Proteome of human Huh-7 hepatocellular carcinoma cells carrying a control vector [1-519 of 6236]

Huh-7 is a human liver cancer cell line widely used to study hepatocellular carcinoma. These cells carried a negative-control vector. They were the baseline for a study in which the E3 ubiquitin ligase RNF157 was overexpressed to examine its effect on the antiviral RNA sensor RIG-I (DDX58) and on cell proliferation. Whole-cell lysates were digested and measured by label-free data-independent acquisition.

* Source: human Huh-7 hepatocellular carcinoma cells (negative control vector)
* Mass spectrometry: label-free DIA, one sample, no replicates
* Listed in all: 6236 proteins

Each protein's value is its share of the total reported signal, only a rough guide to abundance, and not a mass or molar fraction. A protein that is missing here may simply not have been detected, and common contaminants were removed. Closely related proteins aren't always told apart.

gene,protein,amount (%)
ACTB/ACTG1,"Actin, cytoplasmic 1",1.3
H2AC11/H2AC20/H2AC18/…,Histone H2A type 1,1.1
HSP90AB1,Heat shock protein HSP 90-beta,1
PKM,Pyruvate kinase PKM,0.8
EEF1A1/EEF1A1P5,Elongation factor 1-alpha 1,0.69
RAN,GTP-binding nuclear protein Ran,0.56
H2BC12/H2BC12L/H2BC5/…,Histone H2B type 1-K,0.56
KRT8,"Keratin, type II cytoskeletal 8",0.55
H4C1,Histone H4,0.55
TUBB4B,Tubulin beta-4B chain,0.51
GAPDH,Glyceraldehyde-3-phosphate dehydrogenase,0.5
HNRNPC,Heterogeneous nuclear ribonucleoproteins C1/C2,0.47
TPM3,Tropomyosin alpha-3 chain,0.47
HNRNPA2B1,Heterogeneous nuclear ribonucleoproteins A2/B1,0.45
PRDX1,Peroxiredoxin-1,0.44
PFN1,Profilin-1,0.42
ENO1,Alpha-enolase,0.41
HNRNPK,Heterogeneous nuclear ribonucleoprotein K,0.39
ANXA2,Annexin A2,0.39
LDHB,L-lactate dehydrogenase B chain,0.38
KRT7,"Keratin, type II cytoskeletal 7",0.37
KRT18,"Keratin, type I cytoskeletal 18",0.37
HSPA1A/HSPA1B,Heat shock 70 kDa protein 1A,0.37
VIM,Vimentin,0.36
EEF2,Elongation factor 2,0.35
ACTN1,Alpha-actinin-1,0.34
TRAP1,"Heat shock protein 75 kDa, mitochondrial",0.34
RACK1,Small ribosomal subunit protein RACK1,0.33
HNRNPU,Heterogeneous nuclear ribonucleoprotein U,0.33
TXN,Thioredoxin,0.32
HNRNPH1,Heterogeneous nuclear ribonucleoprotein H,0.32
LDHA,L-lactate dehydrogenase A chain,0.3
FLNA,Filamin-A,0.3
PRDX6,Peroxiredoxin-6,0.29
HSP90AA1,Heat shock protein HSP 90-alpha,0.29
MDH2,"Malate dehydrogenase, mitochondrial",0.28
RPS3,Small ribosomal subunit protein uS3,0.27
YWHAE,14-3-3 protein epsilon,0.27
SET,Protein SET,0.26
HSPD1,"60 kDa heat shock protein, mitochondrial",0.26
PPIA,Peptidyl-prolyl cis-trans isomerase A,0.26
HSPA8,Heat shock cognate 71 kDa protein,0.26
PGK1,Phosphoglycerate kinase 1,0.25
RPL27A,Large ribosomal subunit protein uL15,0.25
HSPA5,Endoplasmic reticulum chaperone BiP,0.24
PCBP2,Poly(rC)-binding protein 2,0.24
LMNA,Prelamin-A/C,0.24
SLC3A2,Amino acid transporter heavy chain SLC3A2,0.23
EEF1G,Elongation factor 1-gamma,0.22
ATP5F1B,"ATP synthase F(1) complex subunit beta, mitochondrial",0.22
EIF4A1,Eukaryotic initiation factor 4A-I,0.22
RPS27A,Ubiquitin-ribosomal protein eS31 fusion protein,0.22
PDIA3,Protein disulfide-isomerase A3,0.22
CFL1,Cofilin-1,0.21
ALDOA,Fructose-bisphosphate aldolase A,0.21
TPI1,Triosephosphate isomerase,0.21
RPS6,Small ribosomal subunit protein eS6,0.2
TPM2,Tropomyosin beta chain,0.2
SOD1,Superoxide dismutase [Cu-Zn],0.2
RPS4X,"Small ribosomal subunit protein eS4, X isoform",0.19
RPS14,Small ribosomal subunit protein uS11,0.19
ASS1,Argininosuccinate synthase,0.19
RPS8,Small ribosomal subunit protein eS8,0.19
CCT8,T-complex protein 1 subunit theta,0.19
FOLR1,Folate receptor alpha,0.19
AKR1B1,Aldo-keto reductase family 1 member B1,0.19
ATP5F1A,"ATP synthase F(1) complex subunit alpha, mitochondrial",0.19
RPL23A,Large ribosomal subunit protein uL23,0.19
TUBB,Tubulin beta chain,0.19
NME2,Nucleoside diphosphate kinase B,0.18
UBA1,Ubiquitin-like modifier-activating enzyme 1,0.18
NCL,Nucleolin,0.18
FSCN1,Fascin,0.18
TUBA1B/TUBA1A/TUBA1C,Tubulin alpha-1B chain,0.18
ANXA5,Annexin A5,0.17
H3C1/H3-3A/H3-4/…,Histone H3.1,0.17
S100A10,Protein S100-A10,0.17
HSP90B1,Endoplasmin,0.17
PCBP1,Poly(rC)-binding protein 1,0.17
PHGDH,D-3-phosphoglycerate dehydrogenase,0.17
TFRC,Transferrin receptor protein 1,0.17
S100A6,Protein S100-A6,0.16
RPLP0,Large ribosomal subunit protein uL10,0.16
NPM1,Nucleophosmin,0.16
RPL30,Large ribosomal subunit protein eL30,0.16
PRDX5,"Peroxiredoxin-5, mitochondrial",0.16
RPL13A,Large ribosomal subunit protein uL13,0.16
PPIB,Peptidyl-prolyl cis-trans isomerase B,0.16
YBX1,Y-box-binding protein 1,0.16
VDAC1,Non-selective voltage-gated ion channel VDAC1,0.15
YWHAB,14-3-3 protein beta/alpha,0.15
HNRNPA1,Heterogeneous nuclear ribonucleoprotein A1,0.15
RPS12,Small ribosomal subunit protein eS12,0.15
RPSA,Small ribosomal subunit protein uS2,0.15
RTN4,Reticulon-4,0.15
RPL4,Large ribosomal subunit protein uL4,0.15
VCP,Transitional endoplasmic reticulum ATPase,0.15
GOT2,"Aspartate aminotransferase, mitochondrial",0.15
S100A4,Protein S100-A4,0.14
RBMX,"RNA-binding motif protein, X chromosome",0.14
HSPA9,"Stress-70 protein, mitochondrial",0.14
MIF,Macrophage migration inhibitory factor,0.14
EEF1D,Elongation factor 1-delta,0.14
CALR,Calreticulin,0.14
RPL12,Large ribosomal subunit protein uL11,0.14
FUS,RNA-binding protein FUS,0.14
CCT3,T-complex protein 1 subunit gamma,0.14
RPS13,Small ribosomal subunit protein uS15,0.14
CANX,Calnexin,0.14
RPL15,Large ribosomal subunit protein eL15,0.14
DDX39A,ATP-dependent RNA helicase DDX39A,0.13
HDGF,Hepatoma-derived growth factor,0.13
PTGES3,Prostaglandin E synthase 3,0.13
YWHAQ,14-3-3 protein theta,0.13
S100P,Protein S100-P,0.13
RPL18A,Large ribosomal subunit protein eL20,0.13
SRSF1,Serine/arginine-rich splicing factor 1,0.13
CALU,Calumenin,0.13
EPPK1,Epiplakin,0.13
CLTC,Clathrin heavy chain 1,0.13
NACA,"Nascent polypeptide-associated complex subunit alpha, muscle-specific form",0.13
YWHAG,14-3-3 protein gamma,0.13
RPL13,Large ribosomal subunit protein eL13,0.13
VDAC2,Non-selective voltage-gated ion channel VDAC2,0.12
ACTN4,Alpha-actinin-4,0.12
HNRNPD,Heterogeneous nuclear ribonucleoprotein D0,0.12
PHB1,Prohibitin 1,0.12
SRSF7,Serine/arginine-rich splicing factor 7,0.12
RPLP2,Large ribosomal subunit protein P2,0.12
CCT4,T-complex protein 1 subunit delta,0.12
HSPE1,"10 kDa heat shock protein, mitochondrial",0.12
RDX,Radixin,0.12
PARK7,Parkinson disease protein 7,0.12
VAT1,Synaptic vesicle membrane protein VAT-1 homolog,0.12
YWHAZ,14-3-3 protein zeta/delta,0.12
RPS5,Small ribosomal subunit protein uS7,0.12
SLC25A6,ADP/ATP translocase 3,0.12
RPS15A,Small ribosomal subunit protein uS8,0.12
RPS18,Small ribosomal subunit protein uS13,0.12
RPS16,Small ribosomal subunit protein uS9,0.11
APEX1,DNA repair nuclease/redox regulator APEX1,0.11
RAB1B,Ras-related protein Rab-1B,0.11
PTBP1,Polypyrimidine tract-binding protein 1,0.11
EIF2S3,Eukaryotic translation initiation factor 2 subunit 3,0.11
NONO,Non-POU domain-containing octamer-binding protein,0.11
SRSF3,Serine/arginine-rich splicing factor 3,0.11
HSPB1,Heat shock protein beta-1,0.11
TARS1,"Threonine--tRNA ligase 1, cytoplasmic",0.11
FLNB,Filamin-B,0.11
RPL31,Large ribosomal subunit protein eL31,0.11
SERBP1,SERPINE1 mRNA-binding protein 1,0.11
BASP1,Brain acid soluble protein 1,0.11
STIP1,Stress-induced-phosphoprotein 1,0.11
HMGB1,High mobility group protein B1,0.11
HNRNPL,Heterogeneous nuclear ribonucleoprotein L,0.11
FBL,rRNA 2'-O-methyltransferase fibrillarin,0.11
SUB1,Activated RNA polymerase II transcriptional coactivator p15,0.11
RPL10A,Large ribosomal subunit protein uL1,0.11
ILF2,Interleukin enhancer-binding factor 2,0.11
PABPC1,Polyadenylate-binding protein 1,0.11
TPM4,Tropomyosin alpha-4 chain,0.11
TUBA4A,Tubulin alpha-4A chain,0.1
PLEC,Plectin,0.1
LASP1,LIM and SH3 domain protein 1,0.1
RPS26/RPS26P11,Small ribosomal subunit protein eS26,0.1
LGALS1,Galectin-1,0.1
XRCC6,X-ray repair cross-complementing protein 6,0.1
PDIA6,Protein disulfide-isomerase A6,0.1
GARS1,Glycine--tRNA ligase,0.1
HNRNPH3,Heterogeneous nuclear ribonucleoprotein H3,0.1
H1-4,Histone H1.4,0.1
AARS1,"Alanine--tRNA ligase, cytoplasmic",0.099
CCT2,T-complex protein 1 subunit beta,0.099
TXNRD1,"Thioredoxin reductase 1, cytoplasmic",0.099
DUT,"Deoxyuridine 5'-triphosphate nucleotidohydrolase, mitochondrial",0.098
RPL26,Large ribosomal subunit protein uL24,0.098
RPS3A,Small ribosomal subunit protein eS1,0.098
RAB7A,Ras-related protein Rab-7a,0.097
PAICS,Bifunctional phosphoribosylaminoimidazole carboxylase/phosphoribosylaminoimidazole succinocarboxamide synthetase,0.096
RPL36,Large ribosomal subunit protein eL36,0.096
RPL11,Large ribosomal subunit protein uL5,0.096
CPS1,"Carbamoyl-phosphate synthase [ammonia], mitochondrial",0.095
PA2G4,Proliferation-associated protein 2G4,0.095
RPL28,Large ribosomal subunit protein eL28,0.095
FLNC,Filamin-C,0.095
CCT5,T-complex protein 1 subunit epsilon,0.095
TKT,Transketolase,0.093
CACYBP,Calcyclin-binding protein,0.093
RPL27,Large ribosomal subunit protein eL27,0.093
RPL17,Large ribosomal subunit protein uL22,0.092
TUFM,"Elongation factor Tu, mitochondrial",0.092
IQGAP1,Ras GTPase-activating-like protein IQGAP1,0.092
RNH1,Ribonuclease inhibitor,0.092
RCN1,Reticulocalbin-1,0.092
PLIN3,Perilipin-3,0.092
ANXA3,Annexin A3,0.092
PSAT1,Phosphoserine aminotransferase,0.092
ANP32A,Acidic leucine-rich nuclear phosphoprotein 32 family member A,0.091
P4HB,Protein disulfide-isomerase,0.091
MYL6,Myosin light polypeptide 6,0.091
GSTO1,Glutathione S-transferase omega-1,0.091
CSRP1,Cysteine and glycine-rich protein 1,0.09
EEF1B2,Elongation factor 1-beta,0.09
RPS9,Small ribosomal subunit protein uS4,0.089
DHX9,ATP-dependent RNA helicase A,0.088
TCP1,T-complex protein 1 subunit alpha,0.088
RPS25,Small ribosomal subunit protein eS25,0.088
KHDRBS1,"KH domain-containing, RNA-binding, signal transduction-associated protein 1",0.087
MYH11,Myosin-11,0.087
EZR,Ezrin,0.086
MAP4,Microtubule-associated protein 4,0.086
PEBP1,Phosphatidylethanolamine-binding protein 1,0.086
NUDC,Nuclear migration protein nudC,0.085
RPS19,Small ribosomal subunit protein eS19,0.085
HNRNPR,Heterogeneous nuclear ribonucleoprotein R,0.085
WARS1,"Tryptophan--tRNA ligase, cytoplasmic",0.084
RPL22,Large ribosomal subunit protein eL22,0.083
SRSF4,Serine/arginine-rich splicing factor 4,0.083
AHCY,Adenosylhomocysteinase,0.083
RAC1,Ras-related C3 botulinum toxin substrate 1,0.083
IDH1,Isocitrate dehydrogenase [NADP] cytoplasmic,0.083
RPS21,Small ribosomal subunit protein eS21,0.083
TAGLN2,Transgelin-2,0.082
MARCKS,Myristoylated alanine-rich C-kinase substrate,0.082
MYL12B/MYL12A,Myosin regulatory light chain 12B,0.082
RPL32,Large ribosomal subunit protein eL32,0.082
EIF4B,Eukaryotic translation initiation factor 4B,0.082
DDX5,Probable ATP-dependent RNA helicase DDX5,0.081
MTHFD1,"C-1-tetrahydrofolate synthase, cytoplasmic",0.081
PSMA7,Proteasome subunit alpha type-7,0.081
MYH9,Myosin-9,0.081
PSMA1,Proteasome subunit alpha type-1,0.081
DDX3X,ATP-dependent RNA helicase DDX3X,0.08
VCL,Vinculin,0.08
DDX21,Nucleolar RNA helicase 2,0.08
RPL23,Large ribosomal subunit protein uL14,0.08
HNRNPA3,Heterogeneous nuclear ribonucleoprotein A3,0.08
ACLY,ATP-citrate synthase,0.08
PRKDC,DNA-dependent protein kinase catalytic subunit,0.08
SFPQ,"Splicing factor, proline- and glutamine-rich",0.079
LRRC59,Leucine-rich repeat-containing protein 59,0.079
PCNA,Proliferating cell nuclear antigen,0.079
SNRPD2,Small nuclear ribonucleoprotein Sm D2,0.079
MATR3,Matrin-3,0.078
GPI,Glucose-6-phosphate isomerase,0.078
RPS2,Small ribosomal subunit protein uS5,0.078
STMN1,Stathmin,0.078
CKAP4,Cytoskeleton-associated protein 4,0.078
RRM1,Ribonucleoside-diphosphate reductase large subunit,0.078
RPS10,Small ribosomal subunit protein eS10,0.078
AHNAK,Neuroblast differentiation-associated protein AHNAK,0.077
CSE1L,Exportin-2,0.077
SNU13,NHP2-like protein 1,0.077
RPN1,Dolichyl-diphosphooligosaccharide--protein glycosyltransferase subunit 1,0.077
GDI2,Rab GDP dissociation inhibitor beta,0.076
HSPA4,Heat shock 70 kDa protein 4,0.076
RPL6,Large ribosomal subunit protein eL6,0.076
RPS23,Small ribosomal subunit protein uS12,0.076
HNRNPM,Heterogeneous nuclear ribonucleoprotein M,0.075
RPS17,Small ribosomal subunit protein eS17,0.075
PGLS,6-phosphogluconolactonase,0.075
VARS1,Valine--tRNA ligase,0.074
PLS3,Plastin-3,0.074
SARNP,SAP domain-containing ribonucleoprotein,0.074
TRIM28,Transcription intermediary factor 1-beta,0.074
ACADVL,"Very long-chain specific acyl-CoA dehydrogenase, mitochondrial",0.073
EBP,"3-beta-hydroxysteroid-Delta(8),Delta(7)-isomerase",0.073
UGDH,UDP-glucose 6-dehydrogenase,0.073
PDIA4,Protein disulfide-isomerase A4,0.073
FDPS,Farnesyl pyrophosphate synthase,0.073
SNRPD3,Small nuclear ribonucleoprotein Sm D3,0.073
EGFR,Epidermal growth factor receptor,0.073
MDH1,"Malate dehydrogenase, cytoplasmic",0.072
PPA1,Inorganic pyrophosphatase,0.072
RANBP1,Ran-specific GTPase-activating protein,0.072
ALPP,"Alkaline phosphatase, placental type",0.071
EIF5A,Eukaryotic translation initiation factor 5A-1,0.071
UBE2N/UBE2NL,Ubiquitin-conjugating enzyme E2 N,0.07
EWSR1,RNA-binding protein EWS,0.07
COX5B,"Cytochrome c oxidase subunit 5B, mitochondrial",0.07
HNRNPA0,Heterogeneous nuclear ribonucleoprotein A0,0.07
WDR1,WD repeat-containing protein 1,0.069
PPP1CA,Serine/threonine-protein phosphatase PP1-alpha catalytic subunit,0.069
ANP32B,Acidic leucine-rich nuclear phosphoprotein 32 family member B,0.069
EIF6,Eukaryotic translation initiation factor 6,0.069
SLC25A3,Solute carrier family 25 member 3,0.069
RPL36A,Large ribosomal subunit protein eL42,0.069
RAB11B,Ras-related protein Rab-11B,0.069
DDX39B,Spliceosome RNA helicase DDX39B,0.068
ILF3,Interleukin enhancer-binding factor 3,0.068
SF3B3,Splicing factor 3B subunit 3,0.067
ST13,Hsc70-interacting protein,0.067
FUBP3,Far upstream element-binding protein 3,0.067
PDHA1,"Pyruvate dehydrogenase E1 component subunit alpha, somatic form, mitochondrial",0.067
STMN2,Stathmin-2,0.066
HLA-B,"HLA class I histocompatibility antigen, B alpha chain",0.066
CAPZA2,F-actin-capping protein subunit alpha-2,0.066
AK1,Adenylate kinase isoenzyme 1,0.066
XRCC5,X-ray repair cross-complementing protein 5,0.065
CAPZB,F-actin-capping protein subunit beta,0.065
CLTCL1,Clathrin heavy chain 2,0.065
EIF4H,Eukaryotic translation initiation factor 4H,0.065
PABPC4,Polyadenylate-binding protein 4,0.065
RPL34,Large ribosomal subunit protein eL34,0.064
AKR1C1,Aldo-keto reductase family 1 member C1,0.064
RPS27,Small ribosomal subunit protein eS27,0.063
GANAB,Neutral alpha-glucosidase AB,0.063
GART,Trifunctional purine biosynthetic protein adenosine-3,0.063
CLIC1,Chloride intracellular channel protein 1,0.063
CCT6A,T-complex protein 1 subunit zeta,0.062
BANF1,Barrier-to-autointegration factor,0.062
SHMT2,"Serine hydroxymethyltransferase, mitochondrial",0.062
RAB5A,Ras-related protein Rab-5A,0.062
IPO7,Importin-7,0.062
THRAP3,Thyroid hormone receptor-associated protein 3,0.062
NARS1,"Asparagine--tRNA ligase, cytoplasmic",0.061
FUCA2,Plasma alpha-L-fucosidase,0.061
RPL3,Large ribosomal subunit protein uL3,0.061
EIF2S2,Eukaryotic translation initiation factor 2 subunit 2,0.061
FASN,Fatty acid synthase,0.061
CCT7,T-complex protein 1 subunit eta,0.061
RPL9,Large ribosomal subunit protein uL6,0.061
ANXA1,Annexin A1,0.061
PRDX3,"Thioredoxin-dependent peroxide reductase, mitochondrial",0.061
NAMPT,Nicotinamide phosphoribosyltransferase,0.061
FEN1,Flap endonuclease 1,0.06
CS,"Citrate synthase, mitochondrial",0.06
G3BP1,Ras GTPase-activating protein-binding protein 1,0.06
EPRS1,Bifunctional glutamate/proline--tRNA ligase,0.06
EIF2S1,Eukaryotic translation initiation factor 2 subunit 1,0.06
PPA2,"Inorganic pyrophosphatase 2, mitochondrial",0.059
SUPT16H,FACT complex subunit SPT16,0.059
IPO5,Importin-5,0.059
FUBP1,Far upstream element-binding protein 1,0.059
CBR1,Carbonyl reductase [NADPH] 1,0.059
RPL19,Large ribosomal subunit protein eL19,0.058
SSB,Lupus La protein,0.058
PGAM1,Phosphoglycerate mutase 1,0.058
PGD,"6-phosphogluconate dehydrogenase, decarboxylating",0.058
KHSRP,Far upstream element-binding protein 2,0.058
PRDX4,Peroxiredoxin-4,0.058
GSTM3,Glutathione S-transferase Mu 3,0.058
MACROH2A1,Core histone macro-H2A.1,0.058
CD55,Complement decay-accelerating factor,0.058
ATP1A1,Sodium/potassium-transporting ATPase subunit alpha-1,0.058
AIMP2,Aminoacyl tRNA synthase complex-interacting multifunctional protein 2,0.058
HYOU1,Hypoxia up-regulated protein 1,0.058
COLGALT1,Procollagen galactosyltransferase 1,0.058
SSBP1,"Single-stranded DNA-binding protein, mitochondrial",0.057
RPL7,Large ribosomal subunit protein uL30,0.057
TNPO1,Transportin-1,0.057
TXNDC5,Thioredoxin domain-containing protein 5,0.057
SPTAN1,"Spectrin alpha chain, non-erythrocytic 1",0.057
GNB2,Guanine nucleotide-binding protein G(I)/G(S)/G(T) subunit beta-2,0.057
EIF1AX,"Eukaryotic translation initiation factor 1A, X-chromosomal",0.057
CDC42,Cell division control protein 42 homolog,0.057
HSD17B10,3-hydroxyacyl-CoA dehydrogenase type-2,0.056
RPL18,Large ribosomal subunit protein eL18,0.056
HADHA,"Trifunctional enzyme subunit alpha, mitochondrial",0.056
API5,Apoptosis inhibitor 5,0.056
MSN,Moesin,0.056
PRPF19,Pre-mRNA-processing factor 19,0.056
CNBP,CCHC-type zinc finger nucleic acid binding protein,0.056
HSPH1,Heat shock protein 105 kDa,0.055
RAB2A,Ras-related protein Rab-2A,0.055
SKP1,S-phase kinase-associated protein 1,0.055
SFN,14-3-3 protein sigma,0.055
RPL5,Large ribosomal subunit protein uL18,0.055
ATP2A2,Sarcoplasmic/endoplasmic reticulum calcium ATPase 2,0.055
ALPI,Intestinal-type alkaline phosphatase,0.055
CAP1,Adenylyl cyclase-associated protein 1,0.055
SF3B2,Splicing factor 3B subunit 2,0.055
PPP2R1A,Serine/threonine-protein phosphatase 2A 65 kDa regulatory subunit A alpha isoform,0.055
LMAN2,Vesicular integral-membrane protein VIP36,0.054
FKBP4,Peptidyl-prolyl cis-trans isomerase FKBP4,0.054
YARS1,"Tyrosine--tRNA ligase, cytoplasmic",0.054
BUB3,Mitotic checkpoint protein BUB3,0.054
KPNA6,Importin subunit alpha-7,0.054
PFKP,"ATP-dependent 6-phosphofructokinase, platelet type",0.054
LMNB1,Lamin-B1,0.053
VPS35,Vacuolar protein sorting-associated protein 35,0.053
SAFB2,Scaffold attachment factor B2,0.053
DAD1,Dolichyl-diphosphooligosaccharide--protein glycosyltransferase subunit DAD1,0.053
UBE2V2,Ubiquitin-conjugating enzyme E2 variant 2,0.053
TMPO,"Lamina-associated polypeptide 2, isoform alpha",0.052
LRPPRC,"Leucine-rich PPR motif-containing protein, mitochondrial",0.052
SND1,Staphylococcal nuclease domain-containing protein 1,0.052
DARS1,"Aspartate--tRNA ligase, cytoplasmic",0.052
PCBD1,Pterin-4-alpha-carbinolamine dehydratase,0.052
ATAD3B,ATPase family AAA domain-containing protein 3B,0.052
DBI,Acyl-CoA-binding protein,0.052
FH,"Fumarate hydratase, mitochondrial",0.051
TALDO1,Transaldolase,0.051
SSR1,Translocon-associated protein subunit alpha,0.051
U2AF2,Splicing factor U2AF 65 kDa subunit,0.051
TPD52,Tumor protein D52,0.051
PSMB6,Proteasome subunit beta type-6,0.051
SNRPB/SNRPN,Small nuclear ribonucleoprotein-associated proteins B and B',0.051
PSMA6,Proteasome subunit alpha type-6,0.051
GPRC5A,Retinoic acid-induced protein 3,0.05
PAFAH1B1,Platelet-activating factor acetylhydrolase IB subunit beta,0.05
ETFB,Electron transfer flavoprotein subunit beta,0.05
PHB2,Prohibitin-2,0.05
C1QBP,"Complement component 1 Q subcomponent-binding protein, mitochondrial",0.05
SRP9,Signal recognition particle 9 kDa protein,0.05
CAPRIN1,Caprin-1,0.05
PSMA5,Proteasome subunit alpha type-5,0.049
SSR4,Translocon-associated protein subunit delta,0.049
IMPDH2,Inosine-5'-monophosphate dehydrogenase 2,0.049
RPL29,Large ribosomal subunit protein eL29,0.049
LMAN1,Protein ERGIC-53,0.049
CDK1,Cyclin-dependent kinase 1,0.049
VAPA,Vesicle-associated membrane protein-associated protein A,0.049
GPX1,Glutathione peroxidase 1,0.049
PRKCSH,Glucosidase 2 subunit beta,0.049
EIF4A3,Eukaryotic initiation factor 4A-III,0.049
G6PD,Glucose-6-phosphate 1-dehydrogenase,0.049
YBX3,Y-box-binding protein 3,0.048
GLUD1,"Glutamate dehydrogenase 1, mitochondrial",0.048
KPNB1,Importin subunit beta-1,0.048
DYNC1H1,Cytoplasmic dynein 1 heavy chain 1,0.048
MYOF,Myoferlin,0.048
HSPA4L,Heat shock 70 kDa protein 4L,0.048
OXCT1,"Succinyl-CoA:3-ketoacid coenzyme A transferase 1, mitochondrial",0.048
TPD52L2,Tumor protein D54,0.048
ANXA7,Annexin A7,0.048
ACTR3,Actin-related protein 3,0.048
SEPTIN7,Septin-7,0.048
EIF3J,Eukaryotic translation initiation factor 3 subunit J,0.048
COX4I1,"Cytochrome c oxidase subunit 4 isoform 1, mitochondrial",0.048
RBM8A,RNA-binding protein 8A,0.048
RARS1,"Arginine--tRNA ligase, cytoplasmic",0.048
MT2A/MT1G/MT1X,Metallothionein-2,0.047
PDAP1,28 kDa heat- and acid-stable phosphoprotein,0.047
RPL10,Large ribosomal subunit protein uL16,0.047
ITGB1,Integrin beta-1,0.047
DDOST,Dolichyl-diphosphooligosaccharide--protein glycosyltransferase 48 kDa subunit,0.047
CD59,CD59 glycoprotein,0.046
ARHGDIA,Rho GDP-dissociation inhibitor 1,0.046
DDX17,Probable ATP-dependent RNA helicase DDX17,0.046
PSMA3,Proteasome subunit alpha type-3,0.046
ARF4,ADP-ribosylation factor 4,0.046
RPL35,Large ribosomal subunit protein uL29,0.046
SBDS,Ribosome maturation protein SBDS,0.046
MAGOH/MAGOHB,Protein mago nashi homolog,0.046
RCC2,Protein RCC2,0.046
BLVRB,Flavin reductase (NADPH),0.046
VPS26A,Vacuolar protein sorting-associated protein 26A,0.046
ATP5F1D,"ATP synthase F(1) complex subunit delta, mitochondrial",0.046
LUC7L2,Putative RNA-binding protein Luc7-like 2,0.046
SQSTM1,Sequestosome-1,0.046
KARS1,Lysine--tRNA ligase,0.045
CARS1,"Cysteine--tRNA ligase, cytoplasmic",0.045
PSMC4,26S proteasome regulatory subunit 6B,0.045
AP2B1,AP-2 complex subunit beta,0.045
LGALS3,Galectin-3,0.045
CALM1/CALM2/CALM3,Calmodulin-1,0.045
RBBP4,Histone-binding protein RBBP4,0.045
RPS27L,Ribosomal protein eS27-like,0.045
ALDH7A1,Alpha-aminoadipic semialdehyde dehydrogenase,0.045
QARS1,Glutamine--tRNA ligase,0.045
PLOD3,Multifunctional procollagen lysine hydroxylase and glycosyltransferase LH3,0.045
ACTR2,Actin-related protein 2,0.045
RPS15,Small ribosomal subunit protein uS19,0.045
ERP29,Endoplasmic reticulum resident protein 29,0.045
IMMT,MICOS complex subunit MIC60,0.044
RPS28,Small ribosomal subunit protein eS28,0.044
HMGB2,High mobility group protein B2,0.044
ELAVL1,ELAV-like protein 1,0.044
RHOC,Rho-related GTP-binding protein RhoC,0.044
EIF1B/EIF1,Eukaryotic translation initiation factor 1b,0.044
B2M,Beta-2-microglobulin,0.044
ALDH9A1,4-trimethylaminobutyraldehyde dehydrogenase,0.044
MCM6,DNA replication licensing factor MCM6,0.044
EIF4G1,Eukaryotic translation initiation factor 4 gamma 1,0.044
EMD,Emerin,0.044
ECH1,"Delta(3,5)-Delta(2,4)-dienoyl-CoA isomerase, mitochondrial",0.043
BSG,Basigin,0.043
SDHA,"Succinate dehydrogenase [ubiquinone] flavoprotein subunit, mitochondrial",0.043
UQCRFS1,"Cytochrome b-c1 complex subunit Rieske, mitochondrial",0.043
XPO1,Exportin-1,0.043
HLA-A,"HLA class I histocompatibility antigen, A alpha chain",0.043
CALD1,Caldesmon,0.043
CYCS,Cytochrome c,0.043
TSN,Translin,0.043
DPYSL2,Dihydropyrimidinase-related protein 2,0.043
ACADM,"Medium-chain specific acyl-CoA dehydrogenase, mitochondrial",0.043
PGAM5,"Serine/threonine-protein phosphatase PGAM5, mitochondrial",0.042
IARS1,"Isoleucine--tRNA ligase, cytoplasmic",0.042
HINT1,Adenosine 5'-monophosphoramidase HINT1,0.042
NUP93,Nuclear pore complex protein Nup93,0.042
EIF3B,Eukaryotic translation initiation factor 3 subunit B,0.042
TBCA,Tubulin-specific chaperone A,0.042
AHCYL1,S-adenosylhomocysteine hydrolase-like protein 1,0.042
CSTB,Cystatin-B,0.042
CAND1,Cullin-associated NEDD8-dissociated protein 1,0.042
HM13,Signal peptide peptidase,0.042
DDB1,DNA damage-binding protein 1,0.042
GCN1,Stalled ribosome sensor GCN1,0.042
PSMC2,26S proteasome regulatory subunit 7,0.042
RBBP7,Histone-binding protein RBBP7,0.042
GDA,Guanine deaminase,0.042
CYB5R3,NADH-cytochrome b5 reductase 3,0.042
SYNCRIP,Heterogeneous nuclear ribonucleoprotein Q,0.042
RUVBL2,RuvB-like 2,0.042
ELOB,Elongin-B,0.042
TOP1,DNA topoisomerase 1,0.041
FTH1,Ferritin heavy chain,0.041
SRRM2,Serine/arginine repetitive matrix protein 2,0.041
GFPT1,Glutamine--fructose-6-phosphate aminotransferase [isomerizing] 1,0.041
UBE2V1,Ubiquitin-conjugating enzyme E2 variant 1,0.041
NIT2,Omega-amidase NIT2,0.041
PQBP1,Polyglutamine-binding protein 1,0.041
NOP58,Nucleolar protein 58,0.041
COPB1,Coatomer subunit beta,0.04
DHX15,ATP-dependent RNA helicase DHX15,0.04
S100A11,Protein S100-A11,0.04
BAG2,BAG family molecular chaperone regulator 2,0.04
MAGED2,Melanoma-associated antigen D2,0.04

Cytoskeletal actin, histones, HSP90, glycolytic enzymes such as pyruvate kinase, enolase and GAPDH, and translation elongation factors lead the list, as expected for a dividing cultured cell. The simple-epithelial keratins 8, 18 and 7 rank highly, which fits the epithelial origin of this hepatoma line. Vimentin is also prominent.